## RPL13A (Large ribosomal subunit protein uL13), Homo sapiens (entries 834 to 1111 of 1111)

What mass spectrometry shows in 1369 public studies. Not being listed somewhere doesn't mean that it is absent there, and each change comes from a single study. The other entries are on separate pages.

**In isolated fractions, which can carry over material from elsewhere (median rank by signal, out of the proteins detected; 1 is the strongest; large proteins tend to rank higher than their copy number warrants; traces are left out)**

- vascular smooth muscle cells, extracellular vesicles [rank 250 of 3900 (1 study)]
- SH-SY5Y cells, plasma membrane [rank 270 of 4600 (1 study)]
- iPSC-derived astrocytes, extracellular vesicles (Homo sapiens with JC polyomavirus) [rank 240 of 3600 (1 study)]
- HCT116 cells, membranes [rank 230 of 3100 (2 studies, 150 to 310)]
- KG-1a cells, SMA-resistant membranes [rank 210 of 2700 (1 study)]
- RPE1 cells, chromatin [rank 280 of 4600 (1 study)]
- NCI-H358 cells in decellularized lung scaffold, extracellular matrix extract (Homo sapiens with Rattus norvegicus) [rank 230 of 3000 (1 study)]
- HAP1 cells, mitochondria [rank 220 of 2700 (1 study)]
- MCF-7 cells, extracellular vesicles [rank 200 of 2100 (3 studies, 160 to 540)]
- K562 cells, mitochondria insoluble fraction [rank 230 of 2700 (1 study)]
- metastatic melanoma tissue, extracellular vesicles [rank 350 of 6000 (1 study)]
- myeloma plasma cells, cell surface [rank 200 of 2000 (1 study)]
- AGS cells, extracellular vesicles (Homo sapiens with Helicobacter pylori) [rank 180 of 1600 (1 study)]
- C91/PL cells, virions (Homo sapiens with Human T-lymphotropic virus 1) [rank 210 of 2100 (1 study)]
- NLF cells, plasma membrane [rank 300 of 4300 (1 study)]
- engineered vascular tissue, soluble extract [rank 420 of 8100 (1 study)]
- RS4;11 cells, cell surface [rank 240 of 2600 (1 study)]
- HCT116 cells, cytoplasm [rank 270 of 3200 (1 study)]
- U-87 MG cells, histones [rank 85 of 320 (1 study)]
- umbilical vein endothelial cells, mitochondria (Homo sapiens with Acinetobacter baumannii) [rank 240 of 2600 (1 study)]
- IMR-5 cells, plasma membrane [rank 320 of 4500 (1 study)]
- UM-UC-3 cells, extracellular matrix [rank 130 of 650 (1 study)]
- RT4 cells, amyloid fraction [rank 180 of 1300 (1 study)]
- ARPE-19 cells, early endosomes [rank 260 of 2600 (1 study)]
- MDA-MB-231 cells, extracellular vesicles [rank 220 of 1800 (2 studies, 150 to 300)]
- BV-173 cells, cell surface [rank 260 of 2500 (1 study)]
- prostate cancer cells, culture medium [rank 320 of 3600 (2 studies, 110 to 530)]
- foreskin fibroblasts, nucleus [rank 360 of 4500 (1 study)]
- PANC-1 cells, extracellular vesicles [rank 270 of 2500 (1 study)]
- brain microvascular endothelial cells, extracellular vesicles [rank 220 of 1500 (1 study)]
- AGS cells, extracellular vesicles [rank 210 of 1400 (1 study)]
- PLB-985 cells, extracellular vesicles (Homo sapiens with Aspergillus fumigatus) [rank 220 of 1500 (1 study)]
- lung fibroblasts, extracellular matrix [rank 170 of 850 (1 study)]
- induced pluripotent stem cells, mitochondria-enriched membranes [rank 330 of 3300 (1 study)]
- liver, low-speed pellet [rank 350 of 3600 (1 study)]
- RL95-2 cells, extracellular vesicles [rank 220 of 1400 (1 study)]
- PLB-985 cells, extracellular vesicles [rank 230 of 1500 (1 study)]
- cerebral cortex, microvessels [rank 460 of 6100 (1 study)]
- MIA PaCa-2 cells, membranes [rank 280 of 2300 (1 study)]
- OE21 cells, culture medium [rank 210 of 1200 (1 study)]
- Huh7 cells, nucleus [rank 390 of 4200 (1 study)]
- T24 cells, extracellular matrix [rank 180 of 880 (1 study)]
- cingulate gyrus, sarkosyl-insoluble fraction [rank 200 of 1100 (1 study)]
- HUVEC, extracellular matrix deposit [rank 260 of 1700 (1 study)]
- endometrial tumor, extracellular vesicles [rank 190 of 900 (1 study)]
- RPE-1 cells, cell-derived extracellular matrix [rank 220 of 1200 (1 study)]
- frontal cortex, sarkosyl-insoluble fraction [rank 290 of 2100 (1 study)]
- OMM2.5 cells, extracellular vesicles [rank 250 of 1600 (1 study)]
- HEK293T cells, mitoribosomes [rank 150 of 580 (1 study)]
- LAPC-4 cells, extracellular vesicles [rank 490 of 5600 (1 study)]
- colorectal cancer cell lines, culture medium [rank 420 of 4100 (1 study)]
- virions (Human betaherpesvirus 5 with Homo sapiens) [rank 350 of 2800 (1 study)]
- neuroblastoma xenograft, plasma membrane [rank 440 of 4300 (1 study)]
- SK-N-BE(2)-C cells, plasma membrane [rank 480 of 4900 (1 study)]
- neuroblastoma tumoroids, culture medium [rank 240 of 1200 (1 study)]
- BJ fibroblasts, protein aggregates [rank 270 of 1500 (1 study)]
- apoptotic bodies, extracellular vesicles [rank 330 of 2200 (1 study)]
- SH-SY5Y cells, cell surface [rank 340 of 2300 (1 study)]
- ARPE-19 cells, late endosomes [rank 350 of 2400 (1 study)]
- pancreatic cancer cell lines, culture medium [rank 460 of 4100 (1 study)]
- HCT116 cells, mitochondria [rank 380 of 2700 (1 study)]
- U2OS cells, chromatin [rank 440 of 3600 (2 studies, 240 to 630)]
- SU-DHL-5 cells, chromatin [rank 420 of 3400 (1 study)]
- lung, insoluble fraction [rank 270 of 1400 (1 study)]
- REH cells, cell surface [rank 350 of 2300 (1 study)]
- HCT116 cells, nucleoli [rank 230 of 970 (1 study)]
- TOM-1 cells, cell surface [rank 360 of 2300 (1 study)]
- fibroblasts, nucleus [rank 620 of 6600 (1 study)]
- SK-N-AS cells, plasma membrane [rank 500 of 4400 (1 study)]
- KU812 cells, RNA-binding proteome [rank 280 of 1400 (1 study)]
- NB-EBC1 cells, plasma membrane [rank 550 of 5000 (1 study)]
- KBM-7 cells, chromatin [rank 440 of 3200 (1 study)]
- fibroblasts, nucleus (Homo sapiens with Murine respirovirus) [rank 650 of 6600 (1 study)]
- skin, amyloid fibril extract [rank 350 of 1900 (1 study)]
- MT-2 cells, culture medium (Homo sapiens with human T-lymphotropic virus 1) [rank 240 of 830 (1 study)]
- HCT116 cells, nucleus [rank 460 of 3100 (4 studies, 270 to 630)]
- adipocytes, mitochondria [rank 380 of 2000 (1 study)]
- cancer-associated fibroblasts, culture medium [rank 540 of 4100 (1 study)]
- brain microvascular endothelial cells, extracellular vesicles (Homo sapiens with Escherichia coli) [rank 300 of 1200 (1 study)]
- Caco-2 cells, membranes [rank 450 of 2600 (1 study)]
- HF-TERT fibroblasts, cell surface (Homo sapiens with human cytomegalovirus) [rank 370 of 1700 (1 study)]
- HEK293 cells, cytosol [rank 530 of 3500 (1 study)]
- Kelly cells, plasma membrane [rank 520 of 3400 (1 study)]
- cerebral cortex, sarkosyl-insoluble fraction [rank 390 of 1800 (1 study)]
- U937 cells, culture medium [rank 420 of 2100 (1 study)]
- RPE1 cells, DNA-protein cross-links [rank 430 of 2200 (1 study)]
- breast cancer bone metastatic cells, Dact1 condensates [rank 300 of 1100 (1 study)]
- HaCaT cells, culture medium [rank 340 of 1300 (1 study)]
- brain microvessels, microvessels [rank 380 of 1600 (1 study)]
- breast fibroblasts, extracellular vesicles [rank 320 of 1100 (1 study)]
- HEK293 cells, soluble fraction [rank 620 of 4200 (1 study)]
- lung cancer cell lines, culture medium [rank 620 of 4100 (1 study)]
- Jurkat cells, extracellular vesicles [rank 540 of 3100 (2 studies, 210 to 870)]
- iPSC-derived astrocytes, extracellular vesicles [rank 590 of 3600 (1 study)]
- SUP-B15 cells, cell surface [rank 470 of 2300 (1 study)]
- MDA-MB-231 cells, membranes [rank 650 of 4300 (1 study)]
- SEM cells, cell surface [rank 490 of 2400 (1 study)]
- HAP1 cells, nucleus [rank 530 of 2400 (1 study)]
- NBL-S cells, plasma membrane [rank 760 of 4800 (1 study)]
- Jurkat cells, SMA-resistant membranes [rank 430 of 1500 (1 study)]
- pancreatic cancer cell lines, cell surface [rank 660 of 3600 (1 study)]
- fetal cortex cerebroids, insoluble extracellular matrix fraction [rank 570 of 2500 (1 study)]
- PC-3 cells, extracellular vesicles [rank 690 of 3600 (1 study)]
- pancreatic cancer cell lines, nucleus [rank 630 of 2800 (1 study)]
- HEK293T cells, FUS droplets [rank 590 of 2400 (1 study)]
- HBEC34-KT cells, culture medium [rank 870 of 5000 (1 study)]
- retina, RIPA buffer extract [rank 830 of 4600 (1 study)]
- MEG-01 cells, secretome [rank 600 of 2300 (1 study)]
- T128 cells, cell surface [rank 690 of 2800 (1 study)]
- liver, RIPA-soluble fraction [rank 630 of 2200 (1 study)]
- K562 cells, NP-40-soluble fraction [rank 980 of 5400 (1 study)]
- HEK293T cells, lysosomes [rank 710 of 2700 (1 study)]
- bronchial epithelial cells, mucus [rank 860 of 4000 (1 study)]
- HEK293T cells, mitochondria [rank 740 of 2800 (2 studies, 630 to 850)]
- spinal cord, synaptoneurosomes [rank 1100 of 5500 (1 study)]
- iPSC-derived cortical neurons, insoluble fraction [rank 830 of 3200 (1 study)]
- angular gyrus, sarkosyl-insoluble fraction [rank 1400 of 7500 (1 study)]
- K562 cells, lysosomes [rank 990 of 3700 (1 study)]
- fibroblasts, cytosol [rank 1300 of 6100 (1 study)]
- angular gyrus, Sarkosyl-soluble fraction [rank 1000 of 4000 (1 study)]
- nasal epithelial cells, mucus [rank 1000 of 4000 (1 study)]
- IMR-90 cells, soluble fraction [rank 1400 of 7100 (1 study)]
- fibroblasts, cytosol (Homo sapiens with Murine respirovirus) [rank 1300 of 5900 (1 study)]
- K562 cells, lysosomal insoluble fraction [rank 1100 of 3600 (1 study)]
- retina, lysis buffer extract [rank 1200 of 4400 (1 study)]
- brain white matter, myelin [rank 1200 of 4600 (1 study)]
- LNCaP cells, extracellular vesicles [rank 1100 of 3800 (1 study)]
- retinal pigment epithelium, mitochondria-enriched fraction [rank 1200 of 4100 (1 study)]
- cerebral cortex, synaptoneurosomes [rank 1500 of 5400 (1 study)]

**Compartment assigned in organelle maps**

- ribosome [Flp-In 293 cells, U2OS cells, SGBS adipocytes, THP-1 cells, CFBE41o- cells]

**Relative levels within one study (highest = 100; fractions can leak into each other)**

- thyroid cancer cells 100, pleura cancer cell lines 98, upper aerodigestive tract cancer cell lines 78, kidney cancer cell lines 77, down to autonomic ganglia cancer cell lines 33
- induced pluripotent stem cells 100, HT-29 cells 58, RKO cells 57
- BEL-1 cells cell surface 100, KOPN-8 cells cell surface 94, EBV B lymphoblastoid cells cell surface 48, RS4;11 cells cell surface 46, down to SEM cells cell surface 19
- SD-1 cells 100, U-937 cells 64, MOLM-13 cells 62, OCI-AML5 cells 59, down to THP-1 cells 36
- SU.86.86 cells 100, KYSE-270 cells 70, TT cells 62, COR-L24 cells 42
- Panc 10.05 cells 100, MIA PaCa-2 cells 89, HPAC cells 48, PANC-1 cells 45, down to SW1990 cells 39
- pancreatic stellate cells 100, PANC-1 cells 21, PANC-1 and stellate cell co-culture 19
- fractions of neural stem cells: cytosol 100, whole 90, nucleus 42
- fractions of HEK293T cells: microsomes 100, whole 19, REEP5-positive ER membrane vesicles 18
- fractions of HEK293T cells: microsomes 100, SEC61b-positive ER membrane vesicles 26, whole 15

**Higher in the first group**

- PeS-9 (4 µM, 48 h) vs DMSO vehicle [human 22Rv1 prostate cancer cells]: 2.8x (n=3)
- CR-1-31-B (10 nM, 36 h) vs DMSO [human A375 melanoma cells]: 1.5x (n=4)
- EBV infection (2 days) vs uninfected [primary B cells isolated from human peripheral blood and cultured]: 1.4x (n=3)
- EBV infection (4 days) vs uninfected [primary B cells isolated from human peripheral blood and cultured]: 1.6x (n=3)
- EBV infection (7 days) vs uninfected [primary B cells isolated from human peripheral blood and cultured]: 1.5x (n=3)
- EBV infection (14 days) vs uninfected [primary B cells isolated from human peripheral blood and cultured]: 1.4x (n=3)
- 96 h after BCR stimulation vs before stimulation [primary chronic lymphocytic leukemia B cells from peripheral blood of patients, cultured ex vivo]: quantified only in 96 h (n=6)
- CSC-enriched spheroids in serum-free 3D culture vs adherent parental cells in serum-containing medium [human HCT116 colorectal cancer cells]: 2.1x (n=3)
- GTPBP8 knockout vs wild type [mitochondria isolated from human HEK293 cells]: 1.6x (n=3)
- MG132 vs DMSO in cysteine-free medium [human HEK293T cells]: 1.7x (n=4)
- HNF4A DNA-binding domain deletion vs wild type, at day 16 [immature hepatocytes (day 16 of differentiation) derived from human embryonic stem cells]: 2.1x (n=4)
- 25 µM mitragynine (24 h) vs DMSO vehicle [human HT-29 colorectal adenocarcinoma cells]: 1.8x (n=5)
- 50 µM mitragynine (24 h) vs DMSO vehicle [human HT-29 colorectal adenocarcinoma cells]: 2.4x (n=5)
- aneurysm tissue without thrombus vs control aorta [infrarenal abdominal aorta tissue from human adults]: 1.6x (n=5)
- JC polyomavirus infection (day 14) vs mock infection [small extracellular vesicles from the supernatant of human iPSC-derived astrocytes]: 1.9x (n=4)
- JC polyomavirus infection (day 21) vs mock infection [small extracellular vesicles from the supernatant of human iPSC-derived astrocytes]: 2.3x (n=4)
- JC polyomavirus infection (day 28) vs mock infection [small extracellular vesicles from the supernatant of human iPSC-derived astrocytes]: 1.9x (n=4)
- diabetic kidney disease vs non-diseased kidney [formalin-fixed paraffin-embedded kidney explant tissue from humans]: 2x (n=5)
- day 34 vs day 22 of differentiation [kidney organoids differentiated from human induced pluripotent stem cells]: 1.7x (n=3)
- severe alcohol-related hepatitis vs healthy liver [RIPA-insoluble protein fraction of human liver tissue]: 5.3x (n=11)
- severe alcohol-related hepatitis vs alcohol-related cirrhosis [RIPA-insoluble protein fraction of human liver tissue]: 2.7x (n=11)
- formalin-fixed paraffin-embedded vs fresh frozen preservation [WHO grade I meningioma tumour tissue from patients]: 2.4x (n=8)
- 10 µM KBU2046 (72 h) vs DMSO vehicle [human PC3 prostate cancer cells]: 1.6x (n=3)
- type B3 thymoma vs type A thymoma [human thymus tissue]: 2x (n=5)

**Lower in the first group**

- HIV-1 and SARS-CoV-2 co-infection vs mock [primary human brain astrocytes cultured from healthy cortical tissue]: 1.3x (n=3)
- COVID-19 patients vs healthy controls [high-abundance-protein-depleted serum from adult humans]: 1.6x (n=7)
- prototypic OROV BeAn infection vs mock [brain organoids derived from human induced pluripotent stem cells]: 2.5x (n=3)
- novel reassortant OROV infection vs mock [brain organoids derived from human induced pluripotent stem cells]: 2.1x (n=3)
- BT-549 triple-negative breast cancer cells vs non-tumorigenic MCF-10A cells [human BT-549 breast cancer cells vs human MCF-10A breast epithelial cells]: 1.5x (n=9)
- TWS119 (7 µmol/L) vs DMSO [chronically stimulated human primary CD8+ T cells expanded in culture]: 4.2x (n=3)
- day 25 vs day 0 of differentiation [human cerebral organoids derived from stem cells]: 1.4x (n=4)
- day 43 vs day 0 of differentiation [human cerebral organoids derived from stem cells]: 1.5x (n=4)
- day 70 vs day 0 of differentiation [human cerebral organoids derived from stem cells]: 1.7x (n=4)
- day 120 vs day 0 of differentiation [human cerebral organoids derived from stem cells]: 1.9x (n=4)
- cortical organoids (IDMA medium) vs undifferentiated iPSCs [10-week cortical organoids differentiated from human induced pluripotent stem cells vs human induced pluripotent stem cells (UCLiOO017-A-1 line)]: 2.8x (n=3)
- cortical organoids (BrainPhys medium) vs undifferentiated iPSCs [10-week cortical organoids differentiated from human induced pluripotent stem cells vs human induced pluripotent stem cells (UCLiOO017-A-1 line)]: 3.4x (n=3)
- FBL knockdown vs scrambled control, 96 h [cultured human cells]: 1.5x (n=3)
- 30 days of differentiation vs undifferentiated stem cells [human neocortex-derived neuroepithelial stem cell cultures]: 1.7x (n=3)
- 60 days of differentiation vs undifferentiated stem cells [human neocortex-derived neuroepithelial stem cell cultures]: 1.6x (n=3)
- 90 days of differentiation vs undifferentiated stem cells [human neocortex-derived neuroepithelial stem cell cultures]: 1.8x (n=3)
- 120 days of differentiation vs undifferentiated stem cells [human neocortex-derived neuroepithelial stem cell cultures]: 1.7x (n=2)
- embryoid body differentiation vs undifferentiated stem cells [embryoid bodies differentiated from human H9 embryonic stem cells vs human H9 embryonic stem cells]: 1.3x (n=3)
- neoplastic parenchyma vs histologically healthy acinar parenchyma [microdissected parenchymal regions of pancreas from pancreatic ductal adenocarcinoma patients]: 2.7x (n=9)
- heat shock vs control [crude chromatin fraction of human HEK293 cells]: 1.9x (n=3)
- chronic heat stress 39 °C for 4 days vs 37 °C, wild type [human HEK293T cells]: 1.6x (n=3)
- chronic heat stress 39 °C for 4 days vs 37 °C, Hsp90α knockout [human HEK293T cells]: 1.6x (n=3)
- SARS-CoV infection (48 h) vs mock [human Huh7 hepatoma cells]: 1.4x (n=3)
- poliovirus (3 h) vs mock [polysomes isolated from human Huh7 cells]: 3.2x (n=3)
- poliovirus (4 h) vs mock [polysomes isolated from human Huh7 cells]: 2.2x (n=3)
- day 7 vs day 0 of differentiation [human imBMEP-A immortalized bone marrow erythroid progenitor cells]: 1.9x (n=8)
- Ngn2-induced neurons (18 days) vs hiPSCs [human hiPSC-derived Ngn2-induced neurons vs human hiPSCs]: 3.1x (n=2)
- day 2 vs day 0 of neuronal differentiation [H9 human embryonic stem cells differentiating into induced neurons by NGN2 induction]: 1.4x (n=2)
- day 4 vs day 0 of neuronal differentiation [H9 human embryonic stem cells differentiating into induced neurons by NGN2 induction]: 1.8x (n=2)
- day 6 vs day 0 of neuronal differentiation [H9 human embryonic stem cells differentiating into induced neurons by NGN2 induction]: 2x (n=2)
- day 8 vs day 0 of neuronal differentiation [H9 human embryonic stem cells differentiating into induced neurons by NGN2 induction]: 2x (n=2); this study has 2 more such comparisons
- 9 days of differentiation vs undifferentiated iPSCs [human iPSC-derived NGN2-induced glial-free excitatory neurons (igNeurons) differentiated from iPSCs]: 2.7x (n=3)
- day 40 neurons vs undifferentiated iPSCs [human iPSC-derived NGN2-induced glial-free excitatory neurons (igNeurons) differentiated from iPSCs]: 4.2x (n=3)
- day 7 of neuronal induction vs undifferentiated iPSCs [human iPSC-derived cells carrying doxycycline-inducible NGN2, cultured feeder-free]: 1.7x (n=3)
- day 14 of neuronal induction vs undifferentiated iPSCs [human iPSC-derived cells carrying doxycycline-inducible NGN2, cultured feeder-free]: 1.6x (n=3)
- day 17 of differentiation vs day 0 [human induced pluripotent stem cells differentiated into keratinocytes in culture]: 1.5x (n=5)
- day 7 of neuronal differentiation vs undifferentiated iPSCs [human KOLF2.1J iPSCs differentiated into neurons in culture]: 1.6x (n=5)
- day 10 of neuronal differentiation vs undifferentiated iPSCs [human KOLF2.1J iPSCs differentiated into neurons in culture]: 2x (n=5)
- day 14 of neuronal differentiation vs undifferentiated iPSCs [human KOLF2.1J iPSCs differentiated into neurons in culture]: 2.1x (n=5)
- day 21 of neuronal differentiation vs undifferentiated iPSCs [human KOLF2.1J iPSCs differentiated into neurons in culture]: 2.1x (n=5)
- day 28 of neuronal differentiation vs undifferentiated iPSCs [human KOLF2.1J iPSCs differentiated into neurons in culture]: 2.3x (n=5)
- day 5 vs day 0 of doxycycline-induced NGN3 differentiation [human NGN3-inducible iPSC-derived neurons (NGN3m line) differentiated in culture]: 1.6x (n=3)
- day 7 of differentiation vs day 0 iPSCs [human Ff-I01 iPSCs differentiated into hepatocyte-like cells in 2D culture]: 1.8x (n=3)
- day 13 of differentiation vs day 0 iPSCs [human Ff-I01 iPSCs differentiated into hepatocyte-like cells in 2D culture]: 1.3x (n=3)
- apical-out suspension culture vs Matrigel culture, both in differentiation medium for 6 days [human jejunal enteroids derived from adult stem cells]: 1.5x (n=4)
- 10-fold excess cysteine vs complete medium (24 h) [human K562 cells]: 1.6x (n=4)
- day 15 of differentiation vs day 0, wild type [human LUHMES cells differentiated towards neurons in culture]: 2.2x (n=3)
- lung adenocarcinoma vs matched adjacent normal lung [surgically resected lung tissue from lung adenocarcinoma patients]: 5.1x (n=22)
- co-culture with neural progenitor cells vs spheroids alone [human MCF-7 breast cancer cells FACS-sorted from 3D spheroids]: 1.3x (n=4)
- palbociclib (7 days) vs DMSO, in serum-containing medium [human MDA-MB-231 breast cancer cells]: 1.6x (n=2)
- palbociclib (7 days) vs DMSO, serum-free medium for the last 24 h [human MDA-MB-231 breast cancer cells]: 1.3x (n=3)
- palbociclib (7 days) vs DMSO [serum-free culture medium of human MDA-MB-231 breast cancer cells]: 1.8x (n=3)
- MDA-MB-231 triple-negative breast cancer cells vs non-tumorigenic MCF-10A cells [human MDA-MB-231 breast cancer cells vs human MCF-10A breast epithelial cells]: 1.7x (n=9)
- 100 nM crenolanib vs DMSO control [extracellular vesicles secreted by human MOLM-14 acute myeloid leukemia cells]: 2.5x (n=3)
- 10 nM crenolanib plus 50 nM HPI-1 vs DMSO control [extracellular vesicles secreted by human MOLM-14 acute myeloid leukemia cells]: 2.4x (n=3)
- differentiation time point 10 vs time point 1 [human iPSC-derived patterned motor neurons]: 2.9x (n=2)
- neural progenitor cells vs pluripotent stem cells [neural progenitor cells differentiated from human induced pluripotent stem cells vs human induced pluripotent stem cells]: 1.8x (n=6)
- day 21 neural stem cells vs day 0 iPSCs [3D neural stem cell spheroids derived from human SBAD2 iPSCs by neural induction vs human SBAD2 induced pluripotent stem cells]: 2.3x (n=5)
- sotorasib plus JWJ-01-306 vs sotorasib alone (5 days) [human pancreatic ductal adenocarcinoma cells]: 1.5x (n=3)
- 500 nM brequinar (7 days) vs DMSO [human PaTu-8902 pancreatic cancer cells]: 1.6x (n=3)
- 5 uM brequinar (7 days) vs DMSO [human PaTu-8902 pancreatic cancer cells]: 2.6x (n=3)
- 5 uM brequinar (24 h) vs DMSO [human PaTu-8988T pancreatic cancer cells]: 1.3x (n=3)
- day 8 vs day 0 of neuronal induction, 2D culture [human ReNcell neural stem cells differentiated into neurons]: 1.6x (n=2)
- day 18 vs day 0 of neuronal induction, 2D culture [human ReNcell neural stem cells differentiated into neurons]: 1.6x (n=2)
- differentiated vs undifferentiated, wild type [human SH-SY5Y neuroblastoma cells]: 1.6x (n=3)
- retinoic acid then retinoic acid plus TPA in 10% FBS for 6 days vs undifferentiated [human SH-SY5Y neuroblastoma cells]: 1.6x (n=3)
- 2 days after wounding vs 1 day after wounding [full-thickness skin biopsies from leg wounds of healthy older adults]: 1.4x (n=14)
- periprosthetic joint infection vs non-infectious arthroplasty failure [sonicate fluid from arthroplasty components removed at revision surgery from people]: 1.8x (n=24)
- hypoxia vs normoxia, both at pH 7.4 [human SW1222 colorectal cancer cells]: 1.6x (n=3)
- oxaliplatin vs untreated, both with OGT knockdown [human SW620 colorectal cancer cells]: 4.4x (n=3)
- PMA-differentiated M0 macrophages vs undifferentiated THP-1 monocytes [PMA-differentiated human THP-1 macrophages vs human THP-1 cells]: 1.7x (n=3)
- DON vs untreated [human U1 promonocytic cells latently infected with HIV-1]: 1.4x (n=3)
- DON plus prostratin vs untreated [human U1 promonocytic cells latently infected with HIV-1]: 1.4x (n=3)
- DON vs untreated [human U937 promonocytic cells]: 1.5x (n=3)
- DON plus prostratin vs untreated [human U937 promonocytic cells]: 1.6x (n=3)
- osteoblastic vs osteolytic prostate cancer bone metastasis [decalcified lumbar vertebral cancellous bone from human cadavers]: 1.9x (n=14)

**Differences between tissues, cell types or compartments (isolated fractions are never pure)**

- late vs early endosomes, infected without amphotericin B [Homo sapiens A549 cells]: 1.7x lower (n=3)
- primary adipocytes vs stromal vascular fraction [Homo sapiens]: 1.6x lower (n=7)
- P1 subpopulation vs unfractionated bulk sEVs [Homo sapiens cardiac progenitor cells extracellular vesicles]: 2.3x lower (n=4)
- P1 vs P2 subpopulation [small extracellular vesicles from human cardiac progenitor cell cultures, SEC-separated]: 1.9x lower (n=4)
- nucleus vs cytosol, resting cells [Homo sapiens CD4+ T cells]: 1.8x lower (n=3)
- membrane/organelle fraction vs cytosol, resting cells [Homo sapiens CD4+ T cells]: 2x lower (n=3)
- exomeres vs extracellular vesicle pellet, 2D culture [conditioned medium of human DiFi colorectal cancer cells]: quantified only in EV pellet 2D (n=3)
- supermeres vs extracellular vesicle pellet, 2D culture [conditioned medium of human DiFi colorectal cancer cells]: quantified only in EV pellet 2D (n=3)
- exomeres vs extracellular vesicle pellet, 3D culture [conditioned medium of human DiFi colorectal cancer cells]: quantified only in EV pellet 3D (n=3)
- supermeres vs extracellular vesicle pellet, 3D culture [conditioned medium of human DiFi colorectal cancer cells]: quantified only in EV pellet 3D (n=3)
- non-vesicular fraction vs small EVs [conditioned medium of human DiFi colorectal cancer cells grown in a 3D hollow-fiber bioreactor]: quantified only in Non-vesicular (n=4)
- fibroblasts vs iPSCs [Homo sapiens]: 1.5x lower (n=3)
- plasma membrane vs crude membrane in HBMEC/ciB cells [Homo sapiens HBMEC/ciB cells]: 1.6x lower (n=3)
- plasma membrane vs crude membrane in hCMEC/D3 cells [Homo sapiens hCMEC/D3 cells]: 1.6x lower (n=3)
- nuclear fraction vs cytoplasmic fraction [Homo sapiens HEK293F cells]: 1.7x lower (n=4)
- microsomes vs cell lysate [human HEK293T cells expressing cleavable epitope-tagged REEP5]: 5.1x higher (n=3)
- microsomes vs cell lysate [human HEK293T cells expressing cleavable epitope-tagged SEC61b]: 6.3x higher (n=3)
- HT-29 cells vs iPSCs [Homo sapiens]: 1.7x lower (n=3)
- HUVECs vs iPSCs [Homo sapiens]: 1.8x lower (n=3)
- monocytes vs CD8+ T cells [Homo sapiens]: 1.6x lower (n=4)
- nucleus vs whole cell input [human neural stem cells]: 2.1x lower (n=4)
- nucleus vs cytosol [human neural stem cells]: 2.4x lower (n=4)
- islets vs exocrine tissue, non-pregnant [Homo sapiens]: 2.2x lower (n=6)
- PC3 vs 22RV1 cells, both vehicle controls in full medium [Homo sapiens]: 5.2x higher (n=2)
- RKO cells vs iPSCs [Homo sapiens]: 1.8x lower (n=3)
- small extracellular vesicles vs cell lysate [human SW480 colorectal cancer cells]: 4.4x lower (n=3)
- large extracellular vesicles vs cell lysate [human SW480 colorectal cancer cells]: 4.8x lower (n=3)
- small extracellular vesicles vs cell lysate [human SW620 colorectal cancer cells]: 44x lower (n=3)
- large extracellular vesicles vs cell lysate [human SW620 colorectal cancer cells]: 6.6x lower (n=3)

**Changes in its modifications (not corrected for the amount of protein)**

- K114 ubiquitination (diGly remnant on lysine) (P40429): CCNF knockout vs wild type [human SH-SY5Y cells]: 1.9x lower (n=4)
- K134 GlyGly(K) remnant of ubiquitin and ISG15 conjugation (P40429): ISG15 knockdown vs control [lipid droplets isolated from oleic acid-treated, Mycobacterium tuberculosis-infected human THP-1 macrophages]: 6.7x lower (n=3)
- K159 ubiquitylation (diGly remnant) (P40429): GCN2 knockout vs AAVS1 control, both treated with azacytidine (4 h) [human HAP1 cells]: 3.2x higher (n=3)
- K159 ubiquitination (diGly remnant on lysine) (P40429): CCNF knockout vs wild type [human SH-SY5Y cells]: 1.7x lower (n=4)
- K197 acetylation (P40429): HDAC3 knockout with catalytically inactive HDAC3 vs wild type [human HAP1 cells]: 1.4x lower (n=3)
- K25 ubiquitylation (diGly remnant) (P40429): GCN2 knockout vs AAVS1 control, both treated with azacytidine (4 h) [human HAP1 cells]: 4.4x higher (n=3)
- K53 ubiquitylation (diGly remnant) (P40429): GCN2 knockout vs AAVS1 control, both treated with azacytidine (4 h) [human HAP1 cells]: 3.8x higher (n=3)
- K53 ubiquitination (diGly remnant on lysine) (P40429): CCNF knockout vs wild type [human SH-SY5Y cells]: 1.7x lower (n=4)
- Y71 tyrosine phosphorylation (P40429): 3-IB-PP1 (120 min) vs DMSO [human TMD8 B-cell lymphoma cells expressing analog-sensitive CSK-T266G]: 2.4x higher (n=2)